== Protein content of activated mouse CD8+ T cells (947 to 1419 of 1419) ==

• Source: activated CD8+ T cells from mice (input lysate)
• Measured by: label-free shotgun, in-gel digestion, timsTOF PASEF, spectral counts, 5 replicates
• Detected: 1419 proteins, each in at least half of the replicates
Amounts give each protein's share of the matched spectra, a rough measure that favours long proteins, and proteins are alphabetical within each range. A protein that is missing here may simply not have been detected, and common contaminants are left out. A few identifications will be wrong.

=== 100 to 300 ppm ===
• Aak1 [Q3UHJ0]
• Acp1 [Q9D358]
• Acta1 [P68134]
• Adgre5 [Q9Z0M6]
• Adh5 [P28474]
• Adk [P55264]
• Adrm1 [Q9JKV1]
• Agfg1 [Q8K2K6]
• Aip [O08915]
• Akr1a1 [Q9JII6]
• Alad [P10518]
• Alcam [Q61490]
• Anp32e [P97822]
• Anxa4 [P97429]
• Ap1b1 [O35643]
• Ap2a2 [P17427]
• Apobec3 [Q99J72]
• Arf3/Arf1 [P61205]
• Arhgap1 [Q5FWK3]
• Asl [Q91YI0]
• Ass1 [P16460]
• Atl3 [Q91YH5]
• Atp5mk [Q78IK2]
• Atp6v1e1 [P50518]
• Atxn10 [P28658]
• B2m [P01887]
• Bcat1 [P24288]
• Bcat2 [O35855]
• Bclaf1 [Q8K019]
• Bst2 [Q8R2Q8]
• Bysl [O54825]
• Calu [O35887]
• Camk2d [Q6PHZ2]
• Cast [P51125]
• Cat [P24270]
• Cbl [P22682]
• Ccdc50 [Q810U5]
• Cd28 [P31041]
• Cd44 [P15379]
• Cd47 [Q61735]
• Cd82 [P40237]
• Cd8b [P10300]
• Chchd3 [Q9CRB9]
• Chd4 [Q6PDQ2]
• Clpp [O88696]
• Cnn2 [Q08093]
• Cnn3 [Q9DAW9]
• Copa [Q8CIE6]
• Cope [O89079]
• Cops2 [P61202]
• Cops3 [O88543]
• Coro7 [Q9D2V7]
• Cox4i1 [P19783]
• Cpsf2 [O35218]
• Ctsd [P18242]
• Ddx1 [Q91VR5]
• Dhodh [O35435]
• Dhx30 [Q99PU8]
• Dnaaf5 [B9EJR8]
• Dnm1l [Q8K1M6]
• Dpp3 [Q99KK7]
• Dync1i2 [O88487]
• Eci1 [P42125]
• Eif1ax [Q8BMJ3]
• Eif2b5 [Q8CHW4]
• Eif3k [Q9DBZ5]
• Eif6 [O55135]
• Elp4 [Q9ER73]
• Emb [P21995]
• FAM120A [Q6A0A9]
• Fam162a [Q9D6U8]
• Fkbp1a [P26883]
• Foxk1 [P42128]
• Foxp1 [P58462]
• Fxr2 [Q9WVR4]
• G3bp2 [P97379]
• Galnt7 [Q80VA0]
• Gatad2a [Q8CHY6]
• Gcat [O88986]
• Get3 [O54984]
• Gfm1 [Q8K0D5]
• Gfus [P23591]
• Git1 [Q68FF6]
• Git2 [Q9JLQ2]
• Glrx3 [Q9CQM9]
• Gnb2 [P62880]
• Gnl3 [Q8CI11]
• Grap2 [O89100]
• Grhpr [Q91Z53]
• H2-Q7 [P14429]
• Hibadh [Q99L13]
• Hibch [Q8QZS1]
• Hmbs [P22907]
• Hmox2 [O70252]
• Hnrnpa0 [Q9CX86]
• Hpf1 [Q8CFE2]
• Idh3g [P70404]
• Ifng [P01580]
• Iigp1 [Q9QZ85]
• Ikzf1 [Q03267]
• Ipo9 [Q91YE6]
• Isg15 [Q64339]
• Kpna1 [Q60960]
• Larp7 [Q05CL8]
• Lman2 [Q9DBH5]
• Lss [Q8BLN5]
• M6pr [P24668]
• Man2b1 [O09159]
• Mapk14 [P47811]
• Mat2b [Q99LB6]
• Mcmbp [Q8R3C0]
• Metap1 [Q8BP48]
• Mlec [Q6ZQI3]
• Msto1 [Q2YDW2]
• Mtch2 [Q791V5]
• Mtpn [P62774]
• Ncf1 [Q09014]
• Ncln [Q8VCM8]
• Ncstn [P57716]
• Ndufa9 [Q9DC69]
• Nelfa [Q8BG30]
• Niban1 [Q3UW53]
• Nop58 [Q6DFW4]
• Nploc4 [P60670]
• Nudt5 [Q9JKX6]
• Nup35 [Q8R4R6]
• Nup43 [P59235]
• Nup62 [Q63850]
• Nxf1 [Q99JX7]
• Oga [Q9EQQ9]
• Osbpl8 [B9EJ86]
• Ostf1 [Q62422]
• Otulin [Q3UCV8]
• Pafah1b3 [Q61205]
• Pcyt1a [P49586]
• Pdk3 [Q922H2]
• Pfdn2 [O70591]
• Picalm [Q7M6Y3]
• Pip4k2b [Q80XI4]
• Pkn1 [P70268]
• Pld3 [O35405]
• Polr1c [P52432]
• Ppm1b [P36993]
• Ppp2cb [P62715]
• Ppp4r2 [Q0VGB7]
• Ppp4r3a [Q6P2K6]
• Prkar1a [Q9DBC7]
• Prmt5 [Q8CIG8]
• Prpsap2 [Q8R574]
• Pus1 [Q9WU56]
• Pus7 [Q91VU7]
• Rab11b [P46638]
• Rab14 [Q91V41]
• Rabep2 [Q91WG2]
• Rae1 [Q8C570]
• Rbbp7 [Q60973]
• Rbm12 [Q8R4X3]
• Rbm14 [Q8C2Q3]
• Rbm17 [Q8JZX4]
• Rbm26 [Q6NZN0]
• Rbm27 [Q5SFM8]
• Rbm3 [O89086]
• Rfc4 [Q99J62]
• Riox2 [Q8CD15]
• Rnaseh2b [Q80ZV0]
• Rnf20 [Q5DTM8]
• Rnf40 [Q3U319]
• Rnmt [Q9D0L8]
• Rpl37a [P61514]
• Rras2 [P62071]
• Rrp1b [Q91YK2]
• S100a10 [P08207]
• Scp2 [P32020]
• Sec22b [O08547]
• Sec62 [Q8BU14]
• Selenbp1 [P17563]
• Sh3glb1 [Q9JK48]
• Slamf7 [Q8BHK6]
• Slc25a13 [Q9QXX4]
• Slc2a1 [P17809]
• Sms [P97355]
• Smyd5 [Q3TYX3]
• Snrpb/Snrpn [P27048]
• Snx27 [Q3UHD6]
• Snx9 [Q91VH2]
• Son [Q9QX47]
• Spag7 [Q7TNE3]
• Srsf4 [Q8VE97]
• Stag2 [O35638]
• Stat5b [P42232]
• Stat6 [P52633]
• Stxbp2 [Q64324]
• Taok3 [Q8BYC6]
• Tapbpl [Q8VD31]
• Tial1 [P70318]
• Tmed5 [Q9CXE7]
• Tmem109 [Q3UBX0]
• Tmod3 [Q9JHJ0]
• Tmx1 [Q8VBT0]
• Tnip1 [Q9WUU8]
• Tomm20 [Q9DCC8]
• Tpd52l2 [Q9CYZ2]
• Trip13 [Q3UA06]
• Tsg101 [Q61187]
• Tsnax [Q9QZE7]
• Tubg1 [P83887]
• Txndc5 [Q91W90]
• Ube2d3 [P61079]
• Ube2o [Q6ZPJ3]
• Uchl3 [Q9JKB1]
• Ufl1 [Q8CCJ3]
• Was [P70315]
• Xpo7 [Q9EPK7]
• Zc3h11a [Q6NZF1]
• Znf622 [Q91VY9]

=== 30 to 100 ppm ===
• Aarsd1 [Q3THG9]
• Abraxas2 [Q3TCJ1]
• Acap1 [Q8K2H4]
• Acat2 [Q8CAY6]
• Acbd3 [Q8BMP6]
• Acot1/Acot2 [O55137]
• Actbl2 [Q8BFZ3]
• Adprs [Q8CG72]
• Akt1 [P31750]
• Alg5 [Q9DB25]
• Alyref [O08583]
• Ankfy1 [Q810B6]
• Apool [Q78IK4]
• Aprt [P08030]
• Arf4 [P61750]
• Arfgap1 [Q9EPJ9]
• Armc8 [Q9DBR3]
• Atp5mf [P56135]
• Atp5mg [Q9CPQ8]
• Atp6v1h [Q8BVE3]
• Atxn2 [O70305]
• Bop1 [P97452]
• Btf3 [Q64152]
• Cbfb [Q08024]
• Cc2d1b [Q8BRN9]
• Cd48 [P18181]
• Cd8a [P01731]
• Cdc73 [Q8JZM7]
• Cdk9 [Q99J95]
• Chmp1b1/Chmp1b2 [Q99LU0]
• Clec2d [Q91V08]
• Clns1a [Q61189]
• Cmtr1 [Q9DBC3]
• Cnot3 [Q8K0V4]
• Cog1 [Q9Z160]
• Cog2 [Q921L5]
• Cops5 [O35864]
• Cops6 [O88545]
• Coro1c [Q9WUM4]
• Cox5a [P12787]
• Cpne3 [Q8BT60]
• Cpsf3 [Q9QXK7]
• Cpsf7 [Q8BTV2]
• Crlf3 [Q9Z2L7]
• Csnk2b [P67871]
• Csrp1 [P97315]
• Cstf1 [Q99LC2]
• Ctu2 [Q3U308]
• Cyb5r3 [Q9DCN2]
• Dbt [P53395]
• Ddi2 [A2ADY9]
• Ddt [O35215]
• Ddx55 [Q6ZPL9]
• Def6 [Q8C2K1]
• Dhrs1 [Q99L04]
• Dhrs7b [Q99J47]
• Dnaja2 [Q9QYJ0]
• Dnajb1 [Q9QYJ3]
• Dnajb11 [Q99KV1]
• Dnajc1 [Q61712]
• Dpm1 [O70152]
• Dpp4 [P28843]
• Echs1 [Q8BH95]
• Eef1e1 [Q9D1M4]
• Eefsec [Q9JHW4]
• Efhd2 [Q9D8Y0]
• Eif2b1 [Q99LC8]
• Eif2b2 [Q99LD9]
• Elob [P62869]
• Eloc [P83940]
• Emd [O08579]
• Eml4 [Q3UMY5]
• Erlin2/Erlin1 [Q8BFZ9]
• Ewsr1 [Q61545]
• Exosc10 [P56960]
• Fam98b [Q80VD1]
• Fbl [P35550]
• Fyb1 [O35601]
• Gabpa [Q00422]
• Gga1 [Q8R0H9]
• Gimap8 [Q75N62]
• Glipr2 [Q9CYL5]
• Glod4 [Q9CPV4]
• Glyr1 [Q922P9]
• Gmfb [Q9CQI3]
• Gmppa [Q922H4]
• Gnai3 [Q9DC51]
• Gnb1 [P62874]
• Gnpnat1 [Q9JK38]
• Gorasp2 [Q99JX3]
• Gps1 [Q99LD4]
• Gsdmd [Q9D8T2]
• Gsr [P47791]
• Gsto1 [O09131]
• Gstt2 [Q61133]
• Gtf2f2 [Q8R0A0]
• Gtpbp4 [Q99ME9]
• Hexb [P20060]
• Hgs [Q99LI8]
• Hnrnpul2 [Q00PI9]
• Hsd17b10 [O08756]
• Hsdl2 [Q2TPA8]
• Hspa4l [P48722]
• Iap [P03975]
• Ikbkb [O88351]
• Impa2 [Q91UZ5]
• Ints7 [Q7TQK1]
• Irf8 [P23611]
• Isy1 [Q69ZQ2]
• Itpa [Q9D892]
• Jak3 [Q62137]
• Kcnab2 [P62482]
• Kifc1 [Q9QWT9]
• Kpna3 [O35344]
• Krt8 [P11679]
• Lamp2 [P17047]
• Ldhb [P16125]
• Lrch3 [Q8BVU0]
• Lsg1 [Q3UM18]
• Lsm14a [Q8K2F8]
• Luc7l [Q9CYI4]
• Lyar [Q08288]
• Lypla1 [P97823]
• Lypla2 [Q9WTL7]
• Mapkapk2/Mapkapk3 [P49138]
• Memo1 [Q91VH6]
• Mical1 [Q8VDP3]
• Mre11 [Q61216]
• Mrpl11 [Q9CQF0]
• Mrpl46 [Q9EQI8]
• Mrps27 [Q8BK72]
• Mrps5 [Q99N87]
• Mrto4 [Q9D0I8]
• Mtarc2 [Q922Q1]
• Myo1g [Q5SUA5]
• Naa10 [Q9QY36]
• Nae1 [Q8VBW6]
• Ncaph [Q8C156]
• Ndrg2 [Q9QYG0]
• Ndufa13 [Q9ERS2]
• Ndufs3 [Q9DCT2]
• Nedd8 [P29595]
• Nelfb [Q8C4Y3]
• Nelfcd [Q922L6]
• Nif3l1 [Q9EQ80]
• Nln [Q91YP2]
• Nme2 [Q01768]
• Nob1 [Q8BW10]
• Nubp2 [Q9R061]
• Nup85 [Q8R480]
• Otub1 [Q7TQI3]
• Pafah1b2 [Q61206]
• Paox [Q8C0L6]
• Pcyt2 [Q922E4]
• Pdcd1 [Q02242]
• Pdpk1 [Q9Z2A0]
• Pdxdc1 [Q99K01]
• Pdxk [Q8K183]
• Pepd [Q11136]
• Pgm3 [Q9CYR6]
• Plek [Q9JHK5]
• Pola2 [P33611]
• Poldip3 [Q8BG81]
• Ppil4 [Q9CXG3]
• Ppp1cb [P62141]
• Prdx4 [O08807]
• Prkaa1 [Q5EG47]
• Prkar2a [P12367]
• Prkch [P23298]
• Prpf3 [Q922U1]
• Prpf4 [Q9DAW6]
• Prps1 [Q9D7G0]
• Prrc1 [Q3UPH1]
• Psmd8 [Q9CX56]
• Ptbp3 [Q8BHD7]
• Ptk2b [Q9QVP9]
• Ptpn2 [Q06180]
• Pum1 [Q80U78]
• Pycr3 [Q9DCC4]
• Q6PIU9 (Uncharacterized protein FLJ45252 homolog)
• Rab5a [Q9CQD1]
• Rab8b [P61028]
• Rabgap1l [A6H6A9]
• Rabggta [Q9JHK4]
• Rassf2 [Q8BMS9]
• Rcc1 [Q8VE37]
• Reep5 [Q60870]
• Rela [Q04207]
• Rexo2 [Q9D8S4]
• Rfc2 [Q9WUK4]
• Rfc5 [Q9D0F6]
• Ripk1 [Q60855]
• Rock1 [P70335]
• Rpl22l1 [Q9D7S7]
• Rpl36 [P47964]
• Rplp2 [P99027]
• Rrp1 [P56183]
• Rsrc2 [A2RTL5]
• Rtn3 [Q9ES97]
• Rtn4 [Q99P72]
• S100a11 [P50543]
• Saal1 [Q9D2C2]
• Sar1a [P36536]
• Scyl2 [Q8CFE4]
• Sec11a [Q9R0P6]
• Sephs1 [Q8BH69]
• Serpinb6 [Q60854]
• Setd3 [Q91WC0]
• Sf3a2 [Q62203]
• Sf3b3 [Q921M3]
• Sfxn3 [Q91V61]
• Sil1 [Q9EPK6]
• Slc16a1 [P53986]
• Slc25a4 [P48962]
• Slc29a1 [Q9JIM1]
• Smndc1 [Q8BGT7]
• Snrpg [P62309]
• Spcs2 [Q9CYN2]
• Spn [P15702]
• Srp14 [P16254]
• Ssr1 [Q9CY50]
• Ssrp1 [Q08943]
• Suclg1 [Q9WUM5]
• Sumo1 [P63166]
• Sumo2 [P61957]
• Supv3l1 [Q80YD1]
• Suz12 [Q80U70]
• Tigar [Q8BZA9]
• Timm23 [Q9WTQ8]
• Tiprl [Q8BH58]
• Tkfc [Q8VC30]
• Tomm40 [Q9QYA2]
• Traf1 [P39428]
• Trappc3 [O55013]
• Trmt10c [Q3UFY8]
• Trmt5 [Q9D0C4]
• Txlna [Q6PAM1]
• Tyms [P07607]
• U2surp [Q6NV83]
• Ube2i [P63280]
• Ube2v2 [Q9D2M8]
• Ubxn4 [Q8VCH8]
• Unc119b [Q8C4B4]
• Unc13d [B2RUP2]
• Uri1 [Q3TLD5]
• Usp25 [P57080]
• Usp8 [Q80U87]
• Utp18 [Q5SSI6]
• Vcpip1 [Q8CDG3]
• Vps4b [P46467]
• Vta1 [Q9CR26]
• Wdhd1 [P59328]
• Wrnip1 [Q91XU0]
• Xab2 [Q9DCD2]
• Xpnpep1 [Q6P1B1]
• Zfr [O88532]
• Zranb2 [Q9R020]
• Zw10 [O54692]